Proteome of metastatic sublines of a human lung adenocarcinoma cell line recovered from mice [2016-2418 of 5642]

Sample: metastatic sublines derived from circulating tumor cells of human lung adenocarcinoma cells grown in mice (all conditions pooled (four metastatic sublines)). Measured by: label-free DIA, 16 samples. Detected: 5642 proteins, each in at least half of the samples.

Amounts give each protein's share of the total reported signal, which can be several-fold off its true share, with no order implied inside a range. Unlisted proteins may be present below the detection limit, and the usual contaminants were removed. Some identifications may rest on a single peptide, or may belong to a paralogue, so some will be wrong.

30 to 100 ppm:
- AARSD1 – Alanyl-tRNA editing protein Aarsd1 [Q9BTE6]
- ACOT1 – Acyl-coenzyme A thioesterase 1 [Q86TX2]
- ACTR5 – Actin-related protein 5 [Q9H9F9]
- AKAP17A – A-kinase anchor protein 17A [Q02040]
- AKAP9 – A-kinase anchor protein 9 [Q99996]
- APOE – Apolipoprotein E [P02649]
- APPL1 – DCC-interacting protein 13-alpha [Q9UKG1]
- ARL8B – ADP-ribosylation factor-like protein 8B [Q9NVJ2]
- ARMC6 – Armadillo repeat-containing protein 6 [Q6NXE6]
- ATP13A1 – Endoplasmic reticulum transmembrane helix translocase [Q9HD20]
- BCKDK – Branched-chain alpha-ketoacid dehydrogenase kinase [O14874]
- BCS1L – Mitochondrial chaperone BCS1 [Q9Y276]
- BLMH – Bleomycin hydrolase [Q13867]
- C1QBP – Complement component 1 Q subcomponent-binding protein, mitochondrial [Q07021]
- CAND1 – Cullin-associated NEDD8-dissociated protein 1 [Q86VP6]
- CCNT1 – Cyclin-T1 [O60563]
- CD47 – Leukocyte surface antigen CD47 [Q08722]
- CDA – Cytidine deaminase [P32320]
- CEPT1 – Choline/ethanolaminephosphotransferase 1 [Q9Y6K0]
- CFAP20 – Cilia- and flagella-associated protein 20 [Q9Y6A4]
- CIAPIN1 – Anamorsin [Q6FI81]
- COASY – Bifunctional coenzyme A synthase [Q13057]
- COQ9 – Ubiquinone biosynthesis protein COQ9, mitochondrial [O75208]
- CRKL – Crk-like protein [P46109]
- CTDSPL2 – CTD small phosphatase-like protein 2 [Q05D32]
- CYCS – Cytochrome c [P99999]
- DBN1 – Drebrin [Q16643]
- DDX20 – Probable ATP-dependent RNA helicase DDX20 [Q9UHI6]
- DERL1 – Derlin-1 [Q9BUN8]
- DOCK5 – Dedicator of cytokinesis protein 5 [Q9H7D0]
- DPF2 – Zinc finger protein ubi-d4 [Q92785]
- DUSP23 – Dual specificity protein phosphatase 23 [Q9BVJ7]
- DYNLL1 – Dynein light chain 1, cytoplasmic [P63167]
- EFTUD2 – 116 kDa U5 small nuclear ribonucleoprotein component [Q15029]
- EHBP1L1 – EH domain-binding protein 1-like protein 1 [Q8N3D4]
- EHD2 – EH domain-containing protein 2 [Q9NZN4]
- FERMT2 – Fermitin family homolog 2 [Q96AC1]
- FOSL1 – Fos-related antigen 1 [P15407]
- FUCA1 – Tissue alpha-L-fucosidase [P04066]
- GABPA – GA-binding protein alpha chain [Q06546]
- GNA11 – Guanine nucleotide-binding protein subunit alpha-11 [P29992]
- GOLGA3 – Golgin subfamily A member 3 [Q08378]
- GPCPD1 – Glycerophosphocholine phosphodiesterase GPCPD1 [Q9NPB8]
- GRPEL2 – GrpE protein homolog 2, mitochondrial [Q8TAA5]
- HECTD1 – E3 ubiquitin-protein ligase HECTD1 [Q9ULT8]
- HGS – Hepatocyte growth factor-regulated tyrosine kinase substrate [O14964]
- HSCB – Iron-sulfur cluster co-chaperone protein HscB [Q8IWL3]
- HSF1 – Heat shock factor protein 1 [Q00613]
- HSP90B2P – Putative endoplasmin-like protein [Q58FF3]
- HSPA13 – Heat shock 70 kDa protein 13 [P48723]
- IBA57 – Iron-sulfur cluster assembly factor IBA57, mitochondrial [Q5T440]
- IDE – Insulin-degrading enzyme [P14735]
- IGF2BP2 – Insulin-like growth factor 2 mRNA-binding protein 2 [Q9Y6M1]
- IMUP – Immortalization up-regulated protein [Q9GZP8]
- INTS12 – Integrator complex subunit 12 [Q96CB8]
- IPO5 – Importin-5 [O00410]
- ITPR3 – Inositol 1,4,5-trisphosphate-gated calcium channel ITPR3 [Q14573]
- KEAP1 – Kelch-like ECH-associated protein 1 [Q14145]
- KIF4A – Chromosome-associated kinesin KIF4A [O95239]
- LAMB2 – Laminin subunit beta-2 [P55268]
- LARS1 – Leucine--tRNA ligase, cytoplasmic [Q9P2J5]
- LLPH – Protein LLP homolog [Q9BRT6]
- MCCC2 – Methylcrotonoyl-CoA carboxylase beta chain, mitochondrial [Q9HCC0]
- MEAK7 – MTOR-associated protein MEAK7 [Q6P9B6]
- MEPCE – 7SK snRNA methylphosphate capping enzyme [Q7L2J0]
- MGST1 – Microsomal glutathione S-transferase 1 [P10620]
- MVD – Diphosphomevalonate decarboxylase [P53602]
- MYO1D – Unconventional myosin-Id [O94832]
- NAA50 – N-alpha-acetyltransferase 50 [Q9GZZ1]
- NDUFB1 – NADH dehydrogenase [ubiquinone] 1 beta subcomplex subunit 1 [O75438]
- NDUFB3 – NADH dehydrogenase [ubiquinone] 1 beta subcomplex subunit 3 [O43676]
- NEU1 – Sialidase-1 [Q99519]
- NME4 – Nucleoside diphosphate kinase, mitochondrial [O00746]
- NOP14 – Nucleolar protein 14 [P78316]
- NR0B1 – Nuclear receptor subfamily 0 group B member 1 [P51843]
- NRCAM – Neuronal cell adhesion molecule [Q92823]
- NT5DC1 – 5'-nucleotidase domain-containing protein 1 [Q5TFE4]
- NTHL1 – Endonuclease III-like protein 1 [P78549]
- NUCB2 – Nucleobindin-2 [P80303]
- ORC2 – Origin recognition complex subunit 2 [Q13416]
- OXSM – 3-oxoacyl-[acyl-carrier-protein] synthase, mitochondrial [Q9NWU1]
- P3H1 – Prolyl 3-hydroxylase 1 [Q32P28]
- PAGE5 – P antigen family member 5 [Q96GU1]
- PCIF1 – mRNA (2'-O-methyladenosine-N(6)-)-methyltransferase [Q9H4Z3]
- PDCD2L – Programmed cell death protein 2-like [Q9BRP1]
- PDF – Peptide deformylase, mitochondrial [Q9HBH1]
- PFKP – ATP-dependent 6-phosphofructokinase, platelet type [Q01813]
- PIH1D1 – PIH1 domain-containing protein 1 [Q9NWS0]
- PIN4 – Peptidyl-prolyl cis-trans isomerase NIMA-interacting 4 [Q9Y237]
- PITPNA – Phosphatidylinositol transfer protein alpha isoform [Q00169]
- POLDIP3 – Polymerase delta-interacting protein 3 [Q9BY77]
- POLG – DNA polymerase subunit gamma-1 [P54098]
- PPFIA1 – Liprin-alpha-1 [Q13136]
- PPIH – Peptidyl-prolyl cis-trans isomerase H [O43447]
- PRIM2 – DNA primase large subunit [P49643]
- PROCR – Endothelial protein C receptor [Q9UNN8]
- PSAT1 – Phosphoserine aminotransferase [Q9Y617]
- PSME3IP1 – PSME3-interacting protein [Q9GZU8]
- QPRT – Nicotinate-nucleotide pyrophosphorylase [carboxylating] [Q15274]
- QRICH1 – Transcriptional regulator QRICH1 [Q2TAL8]
- RAB25 – Ras-related protein Rab-25 [P57735]
- RAB31 – Ras-related protein Rab-31 [Q13636]
- RAB35 – Ras-related protein Rab-35 [Q15286]
- RAB8B – Ras-related protein Rab-8B [Q92930]
- RALB – Ras-related protein Ral-B [P11234]
- RB1 – Retinoblastoma-associated protein [P06400]
- RBM33 – RNA-binding protein 33 [Q96EV2]
- RBM34 – RNA-binding protein 34 [P42696]
- RBM39 – RNA-binding protein 39 [Q14498]
- RBMS2 – RNA-binding motif, single-stranded-interacting protein 2 [Q15434]
- RIOK1 – Serine/threonine-protein kinase RIO1 [Q9BRS2]
- RMDN3 – Regulator of microtubule dynamics protein 3 [Q96TC7]
- RPF2 – Ribosome production factor 2 homolog [Q9H7B2]
- RPL37 – Large ribosomal subunit protein eL37 [P61927]
- RPS19BP1 – Active regulator of SIRT1 [Q86WX3]
- RRAS – Ras-related protein R-Ras [P10301]
- SAE1 – SUMO-activating enzyme subunit 1 [Q9UBE0]
- SAP18 – Histone deacetylase complex subunit SAP18 [O00422]
- SEC11A – Signal peptidase complex catalytic subunit SEC11A [P67812]
- SEC23IP – SEC23-interacting protein [Q9Y6Y8]
- SEL1L – Protein sel-1 homolog 1 [Q9UBV2]
- SETD7 – Histone-lysine N-methyltransferase SETD7 [Q8WTS6]
- SF1 – Splicing factor 1 [Q15637]
- SGSH – N-sulphoglucosamine sulphohydrolase [P51688]
- SKIC2 – Superkiller complex protein 2 [Q15477]
- SLAIN2 – SLAIN motif-containing protein 2 [Q9P270]
- SNAP29 – Synaptosomal-associated protein 29 [O95721]
- SNX6 – Sorting nexin-6 [Q9UNH7]
- SPRYD4 – SPRY domain-containing protein 4 [Q8WW59]
- SRBD1 – S1 RNA-binding domain-containing protein 1 [Q8N5C6]
- SREK1 – Splicing regulatory glutamine/lysine-rich protein 1 [Q8WXA9]
- SRP19 – Signal recognition particle 19 kDa protein [P09132]
- STARD7 – StAR-related lipid transfer protein 7, mitochondrial [Q9NQZ5]
- STOML2 – Stomatin-like protein 2, mitochondrial [Q9UJZ1]
- STUB1 – E3 ubiquitin-protein ligase CHIP [Q9UNE7]
- STXBP1 – Syntaxin-binding protein 1 [P61764]
- SUGP1 – SURP and G-patch domain-containing protein 1 [Q8IWZ8]
- TACC3 – Transforming acidic coiled-coil-containing protein 3 [Q9Y6A5]
- TARS2 – Threonine--tRNA ligase, mitochondrial [Q9BW92]
- TBCE – Tubulin-specific chaperone E [Q15813]
- TFAP4 – Transcription factor AP-4 [Q01664]
- TMED2 – Transmembrane emp24 domain-containing protein 2 [Q15363]
- TMEM65 – Transmembrane protein 65 [Q6PI78]
- TOMM20 – Mitochondrial import receptor subunit TOM20 homolog [Q15388]
- TOR1B – Torsin-1B [O14657]
- TP53I3 – Quinone oxidoreductase PIG3 [Q53FA7]
- TRMT1 – tRNA (guanine(26)-N(2))-dimethyltransferase [Q9NXH9]
- TRUB2 – Pseudouridylate synthase TRUB2, mitochondrial [O95900]
- TSG101 – Tumor susceptibility gene 101 protein [Q99816]
- UBE2T – Ubiquitin-conjugating enzyme E2 T [Q9NPD8]
- UFM1 – Ubiquitin-fold modifier 1 [P61960]
- UMPS – Uridine 5'-monophosphate synthase [P11172]
- UQCC3 – Ubiquinol-cytochrome-c reductase complex assembly factor 3 [Q6UW78]
- VCPIP1 – Deubiquitinating protein VCPIP1 [Q96JH7]
- VKORC1 – Vitamin K epoxide reductase complex subunit 1 [Q9BQB6]
- VPS28 – Vacuolar protein sorting-associated protein 28 homolog [Q9UK41]
- VPS45 – Vacuolar protein sorting-associated protein 45 [Q9NRW7]
- VTA1 – Vacuolar protein sorting-associated protein VTA1 homolog [Q9NP79]
- WDR77 – Methylosome protein WDR77 [Q9BQA1]
- WRNIP1 – ATPase WRNIP1 [Q96S55]
- WTAP – Pre-mRNA-splicing regulator WTAP [Q15007]
- XPNPEP3 – Xaa-Pro aminopeptidase 3 [Q9NQH7]
- YES1 – Tyrosine-protein kinase Yes [P07947]
- YTHDF3 – YTH domain-containing family protein 3 [Q7Z739]
- ZNF281 – Zinc finger protein 281 [Q9Y2X9]
- ZNF512B – Zinc finger protein 512B [Q96KM6]
- ZNF593 – Zinc finger protein 593 [O00488]

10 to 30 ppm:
- AAR2 – Protein AAR2 homolog [Q9Y312]
- AHDC1 – Transcription factor Gibbin [Q5TGY3]
- AKR7A3 – Aldo-keto reductase family 7 member A3 [O95154]
- ALG13 – UDP-N-acetylglucosamine transferase subunit ALG13 [Q9NP73]
- ANAPC1 – Anaphase-promoting complex subunit 1 [Q9H1A4]
- AP3S1 – AP-3 complex subunit sigma-1 [Q92572]
- ARF4 – ADP-ribosylation factor 4 [P18085]
- ARID1B – AT-rich interactive domain-containing protein 1B [Q8NFD5]
- ARMC1 – Armadillo repeat-containing protein 1 [Q9NVT9]
- ARRB1 – Beta-arrestin-1 [P49407]
- ASAH1 – Acid ceramidase [Q13510]
- ASCC3 – Activating signal cointegrator 1 complex subunit 3 [Q8N3C0]
- ATM – Serine-protein kinase ATM [Q13315]
- ATP2B1 – Plasma membrane calcium-transporting ATPase 1 [P20020]
- ATP4A – Potassium-transporting ATPase alpha chain 1 [P20648]
- ATP6AP1 – V-type proton ATPase subunit S1 [Q15904]
- ATP6V1C1 – V-type proton ATPase subunit C 1 [P21283]
- BCCIP – BRCA2 and CDKN1A-interacting protein [Q9P287]
- BPNT2 – Golgi-resident adenosine 3',5'-bisphosphate 3'-phosphatase [Q9NX62]
- BTAF1 – TATA-binding protein-associated factor 172 [O14981]
- C11orf68 – UPF0696 protein C11orf68 [Q9H3H3]
- CANT1 – Soluble calcium-activated nucleotidase 1 [Q8WVQ1]
- CARS2 – Probable cysteine--tRNA ligase, mitochondrial [Q9HA77]
- CBLL1 – E3 ubiquitin-protein ligase Hakai [Q75N03]
- CBS – Cystathionine beta-synthase [P35520]
- CCDC12 – Coiled-coil domain-containing protein 12 [Q8WUD4]
- CCZ1B/CCZ1 – Vacuolar fusion protein CCZ1 homolog B [P86790]
- CDCA2 – Cell division cycle-associated protein 2 [Q69YH5]
- CDCA8 – Borealin [Q53HL2]
- CDK6 – Cyclin-dependent kinase 6 [Q00534]
- CHCHD1 – Small ribosomal subunit protein mS37 [Q96BP2]
- CHD1 – Chromodomain-helicase-DNA-binding protein 1 [O14646]
- COG6 – Conserved oligomeric Golgi complex subunit 6 [Q9Y2V7]
- COL6A1 – Collagen alpha-1(VI) chain [P12109]
- COX17 – Cytochrome c oxidase copper chaperone [Q14061]
- COX7B – Cytochrome c oxidase subunit 7B, mitochondrial [P24311]
- CUL2 – Cullin-2 [Q13617]
- CWC22 – Pre-mRNA-splicing factor CWC22 homolog [Q9HCG8]
- CYB5A – Cytochrome b5 [P00167]
- DCUN1D1 – DCN1-like protein 1 [Q96GG9]
- DDAH1 – N(G),N(G)-dimethylarginine dimethylaminohydrolase 1 [O94760]
- DHTKD1 – 2-oxoadipate dehydrogenase complex component E1 [Q96HY7]
- DHX35 – Probable ATP-dependent RNA helicase DHX35 [Q9H5Z1]
- DIS3 – Exosome complex exonuclease RRP44 [Q9Y2L1]
- DMAP1 – DNA methyltransferase 1-associated protein 1 [Q9NPF5]
- DPYSL4 – Dihydropyrimidinase-related protein 4 [O14531]
- EDC4 – Enhancer of mRNA-decapping protein 4 [Q6P2E9]
- EHBP1 – EH domain-binding protein 1 [Q8NDI1]
- EHMT1 – Histone-lysine N-methyltransferase EHMT1 [Q9H9B1]
- EI24 – Etoposide-induced protein 2.4 homolog [O14681]
- EIF2B2 – Translation initiation factor eIF2B subunit beta [P49770]
- EIF3C – Eukaryotic translation initiation factor 3 subunit C [Q99613]
- EIF4G3 – Eukaryotic translation initiation factor 4 gamma 3 [O43432]
- EIPR1 – EARP and GARP complex-interacting protein 1 [Q53HC9]
- ELOC – Elongin-C [Q15369]
- EMC4 – ER membrane protein complex subunit 4 [Q5J8M3]
- ENDOG – Endonuclease G, mitochondrial [Q14249]
- ENOPH1 – Enolase-phosphatase E1 [Q9UHY7]
- EPN1 – Epsin-1 [Q9Y6I3]
- FN3KRP – Ketosamine-3-kinase [Q9HA64]
- FNBP4 – Formin-binding protein 4 [Q8N3X1]
- FNDC3B – Fibronectin type III domain-containing protein 3B [Q53EP0]
- GALNT6 – Polypeptide N-acetylgalactosaminyltransferase 6 [Q8NCL4]
- GGCT – Gamma-glutamylcyclotransferase [O75223]
- GINS2 – DNA replication complex GINS protein PSF2 [Q9Y248]
- GINS3 – DNA replication complex GINS protein PSF3 [Q9BRX5]
- GJA1 – Gap junction alpha-1 protein [P17302]
- GOLIM4 – Golgi integral membrane protein 4 [O00461]
- GOLPH3 – Golgi phosphoprotein 3 [Q9H4A6]
- GOT1 – Aspartate aminotransferase, cytoplasmic [P17174]
- GPRC5A – Retinoic acid-induced protein 3 [Q8NFJ5]
- GPT2 – Alanine aminotransferase 2 [Q8TD30]
- HMGN2 – Non-histone chromosomal protein HMG-17 [P05204]
- HMOX1 – Heme oxygenase 1 [P09601]
- HNRNPK – Heterogeneous nuclear ribonucleoprotein K [P61978]
- HOOK3 – Protein Hook homolog 3 [Q86VS8]
- HSP90AB2P – Putative heat shock protein HSP 90-beta 2 [Q58FF8]
- IAH1 – Isoamyl acetate-hydrolyzing esterase 1 homolog [Q2TAA2]
- IFT27 – Intraflagellar transport protein 27 homolog [Q9BW83]
- IGF2BP3 – Insulin-like growth factor 2 mRNA-binding protein 3 [O00425]
- INTS10 – Integrator complex subunit 10 [Q9NVR2]
- ITSN2 – Intersectin-2 [Q9NZM3]
- KDM3B – Lysine-specific demethylase 3B [Q7LBC6]
- KIAA1143 – Uncharacterized protein KIAA1143 [Q96AT1]
- KIF22 – Kinesin-like protein KIF22 [Q14807]
- LGMN – Legumain [Q99538]
- LMCD1 – LIM and cysteine-rich domains protein 1 [Q9NZU5]
- LRATD2 – Protein LRATD2 [Q96KN1]
- LRCH4 – Leucine-rich repeat and calponin homology domain-containing protein 4 [O75427]
- LYRM7 – Complex III assembly factor LYRM7 [Q5U5X0]
- MAIP1 – m-AAA protease-interacting protein 1, mitochondrial [Q8WWC4]
- MAP2K2 – Dual specificity mitogen-activated protein kinase kinase 2 [P36507]
- MAP2K4 – Dual specificity mitogen-activated protein kinase kinase 4 [P45985]
- MAX – Protein max [P61244]
- MBD2 – Methyl-CpG-binding domain protein 2 [Q9UBB5]
- ME1 – NADP-dependent malic enzyme [P48163]
- MECR – Enoyl-[acyl-carrier-protein] reductase, mitochondrial [Q9BV79]
- MED14 – Mediator of RNA polymerase II transcription subunit 14 [O60244]
- MED20 – Mediator of RNA polymerase II transcription subunit 20 [Q9H944]
- METTL14 – N(6)-adenosine-methyltransferase non-catalytic subunit METTL14 [Q9HCE5]
- MGST2 – Microsomal glutathione S-transferase 2 [Q99735]
- MICOS13 – MICOS complex subunit MIC13 [Q5XKP0]
- MLF2 – Myeloid leukemia factor 2 [Q15773]
- MRC2 – C-type mannose receptor 2 [Q9UBG0]
- MRPL34 – Large ribosomal subunit protein bL34m [Q9BQ48]
- MRPL40 – Large ribosomal subunit protein mL40 [Q9NQ50]
- MRPL57 – Large ribosomal subunit protein mL63 [Q9BQC6]
- MRPS10 – Small ribosomal subunit protein uS10m [P82664]
- MT2A – Metallothionein-2 [P02795]
- MTFP1 – Mitochondrial fission process protein 1 [Q9UDX5]
- MYO1E – Unconventional myosin-Ie [Q12965]
- NAGA – Alpha-N-acetylgalactosaminidase [P17050]
- NDUFA12 – NADH dehydrogenase [ubiquinone] 1 alpha subcomplex subunit 12 [Q9UI09]
- NDUFB5 – NADH dehydrogenase [ubiquinone] 1 beta subcomplex subunit 5, mitochondrial [O43674]
- NFKB2 – Nuclear factor NF-kappa-B p100 subunit [Q00653]
- NIPSNAP2 – Protein NipSnap homolog 2 [O75323]
- NMD3 – 60S ribosomal export protein NMD3 [Q96D46]
- NME7 – Nucleoside diphosphate kinase homolog 7 [Q9Y5B8]
- NOL11 – Nucleolar protein 11 [Q9H8H0]
- NOL7 – U3 small nucleolar RNA-associated protein NOL7 [Q9UMY1]
- NOM1 – Nucleolar MIF4G domain-containing protein 1 [Q5C9Z4]
- NR2F6 – Nuclear receptor subfamily 2 group F member 6 [P10588]
- NRAS – GTPase NRas [P01111]
- NSUN2 – RNA cytosine C(5)-methyltransferase NSUN2 [Q08J23]
- NSUN4 – 5-cytosine rRNA methyltransferase NSUN4 [Q96CB9]
- NT5C – 5'(3')-deoxyribonucleotidase, cytosolic type [Q8TCD5]
- NUBP1 – Cytosolic Fe-S cluster assembly factor NUBP1 [P53384]
- OGT – UDP-N-acetylglucosamine--peptide N-acetylglucosaminyltransferase 110 kDa subunit [O15294]
- P4HA1 – Prolyl 4-hydroxylase subunit alpha-1 [P13674]
- PAFAH1B1 – Platelet-activating factor acetylhydrolase IB subunit beta [P43034]
- PAK4 – Serine/threonine-protein kinase PAK 4 [O96013]
- PAPSS2 – Bifunctional 3'-phosphoadenosine 5'-phosphosulfate synthase 2 [O95340]
- PDCD6 – Programmed cell death protein 6 [O75340]
- PDHX – Pyruvate dehydrogenase protein X component, mitochondrial [O00330]
- PEX14 – Peroxisomal membrane protein PEX14 [O75381]
- PLIN2 – Perilipin-2 [Q99541]
- PLPP2 – Phospholipid phosphatase 2 [O43688]
- POGLUT1 – Protein O-glucosyltransferase 1 [Q8NBL1]
- POLR1G – DNA-directed RNA polymerase I subunit RPA34 [O15446]
- POLR2F – DNA-directed RNA polymerases I, II, and III subunit RPABC2 [P61218]
- POP7 – Ribonuclease P protein subunit p20 [O75817]
- PPP1R9B – Neurabin-2 [Q96SB3]
- PPT1 – Palmitoyl-protein thioesterase 1 [P50897]
- PRAG1 – Inactive tyrosine-protein kinase PRAG1 [Q86YV5]
- PRPF31 – U4/U6 small nuclear ribonucleoprotein Prp31 [Q8WWY3]
- PSMC1 – 26S proteasome regulatory subunit 4 [P62191]
- PTPN23 – Tyrosine-protein phosphatase non-receptor type 23 [Q9H3S7]
- PTRH1 – Peptidyl-tRNA hydrolase [Q86Y79]
- PURA – Transcriptional activator protein Pur-alpha [Q00577]
- QNG1 – Queuosine 5'-phosphate N-glycosylase/hydrolase [Q5T6V5]
- QSOX1 – Sulfhydryl oxidase 1 [O00391]
- RAB4A – Ras-related protein Rab-4A [P20338]
- RAD23B – UV excision repair protein RAD23 homolog B [P54727]
- RANBP6 – Ran-binding protein 6 [O60518]
- RBM15B – Putative RNA-binding protein 15B [Q8NDT2]
- RBM28 – RNA-binding protein 28 [Q9NW13]
- RBMS1 – RNA-binding motif, single-stranded-interacting protein 1 [P29558]
- RBMX2 – RNA-binding motif protein, X-linked 2 [Q9Y388]
- RBMXL1 – RNA binding motif protein, X-linked-like-1 [Q96E39]
- RDH10 – Retinol dehydrogenase 10 [Q8IZV5]
- RECQL4 – ATP-dependent DNA helicase Q4 [O94761]
- RFC5 – Replication factor C subunit 5 [P40937]
- RFT1 – Man(5)GlcNAc(2)-PP-dolichol translocation protein RFT1 [Q96AA3]
- RFX5 – DNA-binding protein RFX5 [P48382]
- RHEB – GTP-binding protein Rheb [Q15382]
- RING1 – E3 ubiquitin-protein ligase RING1 [Q06587]
- RMI2 – RecQ-mediated genome instability protein 2 [Q96E14]
- RNF113A – E3 ubiquitin-protein ligase RNF113A [O15541]
- RNF181 – E3 ubiquitin-protein ligase RNF181 [Q9P0P0]
- RNF214 – RING finger protein 214 [Q8ND24]
- RPS6KA4 – Ribosomal protein S6 kinase alpha-4 [O75676]
- RXRB – Retinoic acid receptor RXR-beta [P28702]
- SAP130 – Histone deacetylase complex subunit SAP130 [Q9H0E3]
- SCAMP4 – Secretory carrier-associated membrane protein 4 [Q969E2]
- SCEL – Sciellin [O95171]
- SCO2 – Protein SCO2 homolog, mitochondrial [O43819]
- SCPEP1 – Retinoid-inducible serine carboxypeptidase [Q9HB40]
- SDF2 – Stromal cell-derived factor 2 [Q99470]
- SEC63 – Translocation protein SEC63 homolog [Q9UGP8]
- SENP1 – Sentrin-specific protease 1 [Q9P0U3]
- SETD1A – Histone-lysine N-methyltransferase SETD1A [O15047]
- SETX – Probable helicase senataxin [Q7Z333]
- SHPK – Sedoheptulokinase [Q9UHJ6]
- SKIC3 – Superkiller complex protein 3 [Q6PGP7]
- SLC25A11 – Mitochondrial 2-oxoglutarate/malate carrier protein [Q02978]
- SLC27A4 – Long-chain fatty acid transport protein 4 [Q6P1M0]
- SLU7 – Pre-mRNA-splicing factor SLU7 [O95391]
- SLX9 – Ribosome biogenesis protein SLX9 homolog [Q9NSI2]
- SMARCC2 – SWI/SNF complex subunit SMARCC2 [Q8TAQ2]
- SMC6 – Structural maintenance of chromosomes protein 6 [Q96SB8]
- SMN1 – Survival motor neuron protein [Q16637]
- SMTN – Smoothelin [P53814]
- SNX12 – Sorting nexin-12 [Q9UMY4]
- SPECC1L – Cytospin-A [Q69YQ0]
- SQSTM1 – Sequestosome-1 [Q13501]
- SRP72 – Signal recognition particle subunit SRP72 [O76094]
- ST14 – Suppressor of tumorigenicity 14 protein [Q9Y5Y6]
- STAM – Signal transducing adapter molecule 1 [Q92783]
- STK24 – Serine/threonine-protein kinase 24 [Q9Y6E0]
- STK26 – Serine/threonine-protein kinase 26 [Q9P289]
- STRN4 – Striatin-4 [Q9NRL3]
- STS – Steryl-sulfatase [P08842]
- SWAP70 – Switch-associated protein 70 [Q9UH65]
- SYPL1 – Synaptophysin-like protein 1 [Q16563]
- TAF10 – Transcription initiation factor TFIID subunit 10 [Q12962]
- TAF4 – Transcription initiation factor TFIID subunit 4 [O00268]
- TAX1BP3 – Tax1-binding protein 3 [O14907]
- TBRG4 – FAST kinase domain-containing protein 4 [Q969Z0]
- THNSL1 – Threonine synthase-like 1 [Q8IYQ7]
- TKFC – Triokinase/FMN cyclase [Q3LXA3]
- TLN2 – Talin-2 [Q9Y4G6]
- TM9SF2 – Transmembrane 9 superfamily member 2 [Q99805]
- TMEM205 – Transmembrane protein 205 [Q6UW68]
- TMEM214 – Transmembrane protein 214 [Q6NUQ4]
- TMEM263 – Transmembrane protein 263 [Q8WUH6]
- TOM1L1 – TOM1-like protein 1 [O75674]
- TOP3A – DNA topoisomerase 3-alpha [Q13472]
- TOR4A – Torsin-4A [Q9NXH8]
- TRAF2 – TNF receptor-associated factor 2 [Q12933]
- TRIP13 – Pachytene checkpoint protein 2 homolog [Q15645]
- TRIP4 – Activating signal cointegrator 1 [Q15650]
- TRMT1L – tRNA (guanine(27)-N(2))-dimethyltransferase [Q7Z2T5]
- TTC4 – Tetratricopeptide repeat protein 4 [O95801]
- TUT1 – Speckle targeted PIP5K1A-regulated poly(A) polymerase [Q9H6E5]
- UBAP2 – Ubiquitin-associated protein 2 [Q5T6F2]
- UBXN7 – UBX domain-containing protein 7 [O94888]
- UNG – Uracil-DNA glycosylase [P13051]
- URB2 – Unhealthy ribosome biogenesis protein 2 homolog [Q14146]
- USP3 – Ubiquitin carboxyl-terminal hydrolase 3 [Q9Y6I4]
- USP9X – Ubiquitin carboxyl-terminal hydrolase 9X [Q93008]
- VAMP3 – Vesicle-associated membrane protein 3 [Q15836]
- VEZF1 – Vascular endothelial zinc finger 1 [Q14119]
- VKORC1L1 – Vitamin K epoxide reductase complex subunit 1-like protein 1 [Q8N0U8]
- XIAP – E3 ubiquitin-protein ligase XIAP [P98170]
- XPOT – Exportin-T [O43592]
- YIPF3 – Protein YIPF3 [Q9GZM5]